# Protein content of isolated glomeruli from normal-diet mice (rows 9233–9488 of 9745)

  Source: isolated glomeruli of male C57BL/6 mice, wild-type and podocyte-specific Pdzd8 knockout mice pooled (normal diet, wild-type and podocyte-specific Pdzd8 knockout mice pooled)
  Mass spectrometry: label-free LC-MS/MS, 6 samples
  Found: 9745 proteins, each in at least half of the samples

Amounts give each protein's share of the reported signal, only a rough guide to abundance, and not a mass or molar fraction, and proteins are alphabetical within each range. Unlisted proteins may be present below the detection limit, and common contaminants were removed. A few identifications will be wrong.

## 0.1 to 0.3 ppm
  RIKEN cDNA 9130019O22 gene (9130019O22Rik) [G3X941]
  RIKEN cDNA A630001G21 gene (A630001G21Rik) [Q3UTB2]
  Protein ABHD14A (Abhd14a) [Q922Q6]
  Inactive ADP-ribosyltransferase ARH2 (Adprhl1) [Q8BGK2]
  Protein angel homolog 1 (Angel1) [Q8VCU0]
  Ankyrin repeat and death domain-containing protein 1B (Ankdd1b) [Q14DN9]
  Anoctamin-8 (Ano8) [Q6PB70]
  Annexin A9 (Anxa9) [Q9JHQ0]
  AP-5 complex subunit sigma-1 (Ap5s1) [Q9D742]
  Aquaporin-11 (Aqp11) [Q8BHH1]
  Aquaporin-4 (Aqp4) [P55088]
  ADP-ribosylation factor 3 (Arf3) [P61205]
  Rho GTPase-activating protein 4 (Arhgap4) [B1AUY3]
  ADP-ribosylation factor-like 16 (Arl16) [B1ATY8]
  Protein Atg16l2 (Atg16l2) [Q6KAU8]
  Expressed sequence AU041133 (AU041133) [A0A0J9YVH3]
  Bcl-2-like protein 11 (Bcl2l11) [O54918]
  Baculoviral IAP repeat-containing protein 3 (Birc3) [O08863]
  Bone morphogenetic protein 10 (Bmp10) [Q9R229]
  Bone morphogenetic protein 7 (Bmp7) [P23359]
  BMP-binding endothelial regulator protein (Bmper) [Q8CJ69]
  Complement C1r subcomponent-like protein (C1rl) [Q3UZ09]
  Calcium/calmodulin-dependent protein kinase type II subunit beta (Camk2b) [P28652]
  Calpain-6 (Capn6) [O35646]
  Caspase recruitment domain-containing protein 9 (Card9) [A2AIV8]
  Centrosomal protein CCDC61 (Ccdc61) [Q3UJV1]
  G1/S-specific cyclin-D2 (Ccnd2) [P30280]
  Antigen-presenting glycoprotein CD1d1 (Cd1d1) [P11609]
  CD59B glycoprotein (Cd59b) [P58019]
  Cdc42 effector protein 3 (Cdc42ep3) [Q9CQC5]
  Cyclin-dependent kinase 20 (Cdk20) [Q9JHU3]
  Centrosomal protein of 89 kDa (Cep89) [Q9CZX2]
  Cilia- and flagella-associated protein 298 (Cfap298) [Q8BL95]
  Cilia- and flagella-associated protein 97 (Cfap97) [Q6ZPR1]
  Complement factor I (Cfi) [Q61129]
  Chondroadherin (Chad) [O55226]
  Cysteine-rich hydrophobic domain-containing protein 2 (Chic2) [Q9D9G3]
  N-chimaerin (Chn1) [Q91V57]
  Serine/threonine-protein kinase ICK (Cilk1) [Q9JKV2]
  Cytochrome c oxidase assembly factor 8 (Coa8) [Q9CQW7]
  Carboxypeptidase E (Cpe) [Q00493]
  Casein kinase I isoform gamma-2 (Csnk1g2) [Q8BVP5]
  Cardiotrophin-1 (Ctf1) [Q60753]
  C-X-C motif chemokine 13 (Cxcl13) [O55038]
  Integral membrane protein DGCR2/IDD (Dgcr2) [P98154]
  DnaJ homolog subfamily C member 18 (Dnajc18) [Q9CZJ9]
  Cilium assembly protein DZIP1L (Dzip1l) [Q499E4]
  Transcription factor E2F5 (E2f5) [Q61502]
  Very long chain fatty acid elongase 7 (Elovl7) [Q9D2Y9]
  Receptor tyrosine-protein kinase erbB-4 (Erbb4) [Q61527]
  ER membrane-associated RNA degradation (Ermard) [E9Q048]
  Protein FAM185A (Fam185a) [Q7TPD2]
  Protein FAM241B (Fam241b) [Q9D882]
  F-box/LRR-repeat protein 14 (Fbxl14) [Q8BID8]
  F-box only protein 31 (Fbxo31) [Q3TQF0]
  Ficolin-2 (Fcn2) [O70497]
  Ferredoxin-fold anticodon-binding domain-containing protein 1 homolog (Fdxacb1) [Q3UY23]
  FYVE, RhoGEF and PH domain-containing protein 2 (Fgd2) [Q8BY35]
  FYVE, RhoGEF and PH domain-containing protein 3 (Fgd3) [O88842]
  FH1/FH2 domain-containing protein 3 (Fhod3) [Q76LL6]
  4-galactosyl-N-acetylglucosaminide 3-alpha-L-fucosyltransferase 9 (Fut9) [O88819]
  GTPase, IMAP family member 7 (Gimap7) [Q8R379]
  Gap junction alpha-1 protein (Gja1) [P23242]
  Glycine N-methyltransferase (Gnmt) [Q9QXF8]
  N-acetylglucosamine-1-phosphotransferase subunits alpha/beta (Gnptab) [Q69ZN6]
  Integral membrane protein GPR180 (Gpr180) [Q8BPS4]
  G-protein-signaling modulator 2 (Gpsm2) [Q8VDU0]
  Growth factor receptor-bound protein 7 (Grb7) [Q03160]
  GrpE protein homolog 2, mitochondrial (Grpel2) [O88396]
  tRNA-queuosine alpha-mannosyltransferase (Gtdc1) [Q8BW56]
  General transcription factor II-I repeat domain-containing protein 1 (Gtf2ird1) [Q9JI57]
  Proheparin-binding EGF-like growth factor (Hbegf) [Q06186]
  Helicase POLQ-like (Helq) [Q2VPA6]
  Hypoxia-inducible factor 1-alpha inhibitor (Hif1an) [Q8BLR9]
  3-hydroxy-3-methylglutaryl-coenzyme A reductase (Hmgcr) [Q01237]
  Hepatocyte nuclear factor 4-gamma (Hnf4g) [Q9WUU6]
  Homeobox protein Hox-B6 (Hoxb6) [P09023]
  Estradiol 17-beta-dehydrogenase 2 (Hsd17b2) [P51658]
  Indoleamine 2,3-dioxygenase 2 (Ido2) [Q8R0V5]
  Immunoglobulin heavy variable 1-15 (Ighv1-15) [A0A0A6YXA5]
  Immunoglobulin heavy variable 7-3 (Ighv7-3) [A0A075B5R2]
  Immunoglobulin kappa variable 8-19 (Igkv8-19) [A0A140T8M4]
  Immunoglobulin kappa chain variable 8-27 (Igkv8-27) [A0A075B5N4]
  DNA-binding protein Ikaros (Ikzf1) [Q03267]
  Interleukin-33 (Il33) [Q8BVZ5]
  SOSS complex subunit C (Inip) [Q3TXT3]
  INO80 complex subunit D (Ino80d) [Q66JY2]
  Inversin (Invs) [O89019]
  Interferon regulatory factor 1 (Irf1) [P15314]
  A-type voltage-gated potassium channel KCND3 (Kcnd3) [Q9Z0V1]
  Inward rectifier potassium channel 2 (Kcnj2) [P35561]
  Small conductance calcium-activated potassium channel protein 3 (Kcnn3) [P58391]
  BTB/POZ domain-containing protein KCTD1 (Kctd1) [Q5M956]
  Lysine-specific demethylase 7A (Kdm7a) [Q3UWM4]
  Uncharacterized protein KIAA0232 (Kiaa0232) [Q80U59]
  Kelch-like protein 17 (Klhl17) [Q6TDP3]
  Kelch-like protein 18 (Klhl18) [E9Q4F2]
  Kelch-like protein 21 (Klhl21) [Q3U410]
  Lysine-rich nucleolar protein 1 (Knop1) [Q9Z2Q2]
  Lung adenoma susceptibility protein 2 (Las2) [Q8CB14]
  Layilin (Layn) [Q8C351]
  Protein lin-37 homolog (Lin37) [Q9D8N6]
  Low-density lipoprotein receptor-related protein 4 (Lrp4) [Q8VI56]
  U7 snRNA-associated Sm-like protein LSm11 (Lsm11) [Q8BUV6]
  Macrophage immunometabolism regulator (Macir) [Q8VEB3]
  Mitogen-activated protein kinase 13 (Mapk13) [Q9Z1B7]
  Methyl-CpG-binding domain protein 4 (Mbd4) [Q9Z2D7]
  MAP3K12-binding inhibitory protein 1 (Mbip) [Q99LQ1]
  Membrane-bound transcription factor site-1 protease (Mbtps1) [Q9WTZ2]
  Membrane-bound transcription factor site-2 protease (Mbtps2) [Q8CHX6]
  Protein Mdm4 (Mdm4) [O35618]
  Mediator of RNA polymerase II transcription subunit 31 (Med31) [Q9CXU1]
  Ribosome assembly protein METTL17, mitochondrial (Mettl17) [Q3U2U7]
  Mid1-interacting protein 1 (Mid1ip1) [Q9CQ20]
  MHC class I-like protein MILL2 (Mill2) [Q8HWE5]
  MISP family member 3 (Misp3) [A0A087WQ89]
  Major histocompatibility complex class I-related protein 1 (Mr1) [Q8HWB0]
  Small ribosomal subunit protein uS12m (Mrps12) [O35680]
  B-lymphocyte antigen CD20 (Ms4a1) [P19437]
  Transcription termination factor 4, mitochondrial (Mterf4) [Q8BVN4]
  Rab effector MyRIP (Myrip) [Q8K3I4]
  Probable N-acetyltransferase family 8 member 5 (Nat8f5) [Q9QXS8]
  Condensin complex subunit 1 (Ncapd2) [Q8K2Z4]
  Nuclear transcription factor Y subunit beta (Nfyb) [P63139]
  Na(+)/H(+) exchange regulatory cofactor NHE-RF4 (Nherf4) [Q99MJ6]
  Ninein-like protein (Ninl) [Q6ZQ12]
  NF-kappa-B-activating protein (Nkap) [Q9D0F4]
  Neuroligin-3 (Nlgn3) [Q8BYM5]
  NUAK family SNF1-like kinase 2 (Nuak2) [Q8BZN4]
  FMR1-interacting protein NUFIP1 (Nufip1) [Q9QXX8]
  Dehydrodolichyl diphosphate synthase complex subunit Nus1 (Nus1) [Q99LJ8]
  Noelin-3 (Olfm3) [P63056]
  Inactive ubiquitin thioesterase OTULINL (Otulinl) [Q3TVP5]
  Ig kappa chain V-III region MOPC 63 (P01661)
  Ig heavy chain V region MOPC 47A (P01786)
  Ig heavy chain V region 914 (P18527)
  H-2 class II histocompatibility antigen, E-Q beta chain (P20040)
  Serine/threonine-protein kinase PAK 3 (Pak3) [Q61036]
  Protocadherin 17 (Pcdh17) [E9PXF0]
  ProSAAS (Pcsk1n) [Q9QXV0]
  3',5'-cyclic-AMP phosphodiesterase 4A (Pde4a) [O89084]
  Period circadian protein homolog 2 (Per2) [O54943]
  Progesterone receptor (Pgr) [Q00175]
  Polycystin-1 (Pkd1) [O08852]
  Pleckstrin homology domain-containing family A member 8 (Plekha8) [Q80W71]
  Pleckstrin homology domain-containing family M member 3 (Plekhm3) [Q8BM47]
  Perilipin-2 (Plin2) [P43883]
  Plexin-C1 (Plxnc1) [Q9QZC2]
  Arginine/serine-rich protein PNISR (Pnisr) [A2AJT4]
  DNA polymerase iota (Poli) [Q6R3M4]
  Protein phosphatase 1 regulatory subunit 14B (Ppp1r14b) [Q62084]
  Prickle planar cell polarity protein 3 (Prickle3) [Q80VL3]
  Peripherin (Prph) [P15331]
  Prostaglandin E synthase (Ptges) [Q9JM51]
  Uncharacterized protein KIAA1958 homolog (Q8C4P0)
  Ras-related protein Rab-37 (Rab37) [Q9JKM7]
  Ran guanine nucleotide release factor (Rangrf) [Q9JIB0]
  RasGEF domain family, member 1A (Rasgef1a) [A0A0N4SVR5]
  Ras association domain-containing protein 4 (Rassf4) [Q8CB96]
  Ras association domain-containing protein 7 (Rassf7) [Q9DD19]
  Retinoblastoma-like protein 1 (Rbl1) [Q64701]
  Splicing regulator RBM11 (Rbm11) [Q80YT9]
  DNA-binding protein RFX2 (Rfx2) [P48379]
  DNA-binding protein RFXANK (Rfxank) [Q9Z205]
  RAB6A-GEF complex partner protein 2 (Rgp1) [Q8BHT7]
  Regulator of G-protein signaling 7-binding protein (Rgs7bp) [Q8BQP9]
  E3 ubiquitin-protein ligase RNF139 (Rnf139) [Q7TMV1]
  E3 ubiquitin-protein ligase RNF4 (Rnf4) [Q9QZS2]
  RNA pseudouridylate synthase domain-containing protein 1 (Rpusd1) [Q8VCZ8]
  Cxx1c protein (Rtl8c) [Q9D6I0]
  Sal-like protein 2 (Sall2) [Q9QX96]
  Heparin cofactor 2 (Serpind1) [P49182]
  Protein SHQ1 homolog (Shq1) [Q7TMX5]
  SUMO-interacting motif-containing protein 1 (Simc1) [E9Q6E9]
  Homeobox protein SIX5 (Six5) [P70178]
  Monocarboxylate transporter 4 (Slc16a3) [P57787]
  Reduced folate transporter (Slc19a1) [P41438]
  Solute carrier family 22 (organic cation transporter), member 26 (Slc22a26) [Q91WJ2]
  Solute carrier family 22 member 4 (Slc22a4) [Q9Z306]
  Pendrin (Slc26a4) [Q9R155]
  Equilibrative nucleoside transporter 3 (Slc29a3) [Q99P65]
  Solute carrier family 35 member C2 (Slc35c2) [Q8VCX2]
  Proton-coupled amino acid transporter 1 (Slc36a1) [Q8K4D3]
  Solute carrier family 41 member 2 (Slc41a2) [Q8BYR8]
  Solute carrier family 45 member 4 (Slc45a4) [Q0P5V9]
  Sodium-dependent multivitamin transporter (Slc5a6) [Q5U4D8]
  Sodium/glucose cotransporter 4 (Slc5a9) [Q8VDT1]
  High affinity cationic amino acid transporter 1 (Slc7a1) [Q09143]
  Sodium/hydrogen exchanger 3 (Slc9a3) [G3X939]
  Structure-specific endonuclease subunit SLX1 (Slx1b) [Q8BX32]
  Sorting nexin-20 (Snx20) [Q9D2Y5]
  VPS10 domain-containing receptor SorCS2 (Sorcs2) [Q9EPR5]
  Transcription factor PU.1 (Spi1) [P17433]
  Calcium-responsive transactivator (Ss18l1) [Q8BW22]
  Sarcospan (Sspn) [Q62147]
  Alpha-N-acetylgalactosaminide alpha-2,6-sialyltransferase 6 (St6galnac6) [Q9JM95]
  Synaptotagmin-1 (Syt1) [P46096]
  TATA box-binding protein-associated factor RNA polymerase I subunit B (Taf1b) [P97358]
  TATA box-binding protein-associated factor RNA polymerase I subunit C (Taf1c) [Q6PDZ2]
  Transcription initiation factor TFIID subunit 9 (Taf9) [Q8VI33]
  TBC1 domain family member 30 (Tbc1d30) [Q69ZT9]
  TBC1 domain family member 8 (Tbc1d8) [Q9Z1A9]
  Transcription elongation factor A protein-like 5 (Tceal5) [Q8CCT4]
  Tectonic-2 (Tctn2) [Q2MV57]
  Transcriptional enhancer factor TEF-3 (Tead4) [Q62296]
  Dimethyladenosine transferase 2, mitochondrial (Tfb2m) [Q3TL26]
  Transmembrane protein 248 (Tmem248) [Q3TBN1]
  Protein O-mannosyl-transferase TMTC2 (Tmtc2) [Q56A06]
  Poly [ADP-ribose] polymerase tankyrase-2 (Tnks2) [Q3UES3]
  DNA topoisomerase 2-binding protein 1 (Topbp1) [Q6ZQF0]
  TOX high mobility group box family member 2 (Tox2) [A2A472]
  TNF receptor-associated factor 1 (Traf1) [P39428]
  Trafficking protein particle complex subunit 6A (Trappc6a) [Q78XR0]
  Tripartite motif-containing 30D (Trim30d) [E9PWL0]
  E3 ubiquitin-protein ligase TRIM37 (Trim37) [Q6PCX9]
  Transient receptor potential cation channel, subfamily M, member 3 (Trpm3) [J9S314]
  Tetraspanin-12 (Tspan12) [Q8BKT6]
  18S rRNA aminocarboxypropyltransferase (Tsr3) [Q5HZH2]
  Thiosulfate sulfurtransferase/rhodanese-like domain-containing protein 2 (Tstd2) [Q3U269]
  Tau-tubulin kinase 2 (Ttbk2) [Q3UVR3]
  Tetratricopeptide repeat protein 23 (Ttc23) [Q8CHY7]
  Tumor suppressor candidate gene 1 protein homolog (Tusc1) [Q673H1]
  Twinkle mtDNA helicase (Twnk) [Q8CIW5]
  Ubiquitin-conjugating enzyme E2Q-like protein 1 (Ube2ql1) [A0PJN4]
  Ceramide glucosyltransferase (Ugcg) [O88693]
  Netrin receptor UNC5A (Unc5a) [Q8K1S4]
  Vascular endothelial growth factor D (Vegfd) [P97946]
  WW domain binding protein 1-like (Wbp1l) [Q8BGW2]
  Y-box-binding protein 2 (Ybx2) [Q9Z2C8]
  Zinc finger BED domain-containing protein 3 (Zbed3) [Q9D0L1]
  Palmitoyltransferase ZDHHC1 (Zdhhc1) [Q8R0N9]
  Probable palmitoyltransferase ZDHHC24 (Zdhhc24) [Q6IR37]
  Zinc finger protein 105 (Zfp105) [G3X9I0]
  Zinc finger protein 11 (Zfp11) [P10751]
  Zinc finger protein 120 (Zfp120) [Q8BZW4]
  Zinc finger protein 189 (Zfp189) [Q8BKP2]
  Zinc finger protein 217 (Zfp217) [Q3U0X6]
  Zinc finger protein 3 (Zfp3) [Q8BLB0]
  Zinc finger protein 334 (Zfp334) [A2A4U6]
  Zfp420 protein (Zfp420) [Q7TMN8]
  Zinc finger protein 433 (Zfp433) [A0A0J9YUD4]
  Zinc finger protein 597 (Zfp597) [E9Q6S0]
  Regulator of sex-limitation candidate 16 (Zfp874b) [Q7M6X2]
  Zinc finger protein 958 (Zfp958) [Q99LG7]
  Zinc finger protein 971 (Zfp971) [A2BFG8]
  Zinc finger with KRAB and SCAN domains 4 (Zkscan4) [Q5SZT6]
  Zinc finger MIZ domain-containing protein 2 (Zmiz2) [Q8CIE2]
  Zinc finger protein 182 (Znf182) [Q6P560]
  Zinc finger protein 316 (Znf316) [Q6PGE4]
  Zinc finger protein 507 (Znf507) [Q6ZPY5]
  Zinc finger protein 608 (Znf608) [Q56A10]
  Zinc finger protein 746 (Znf746) [Q3U133]
  Zinc finger protein 8 (Znf8) [Q8BGV5]
  Ubiquitin thioesterase Zranb1 (Zranb1) [Q7M760]
  Zinc finger and SCAN domain-containing protein 2 (Zscan2) [Q07230]
  Zinc finger SCAN domains 29 (Zscan29) [E9Q5B4]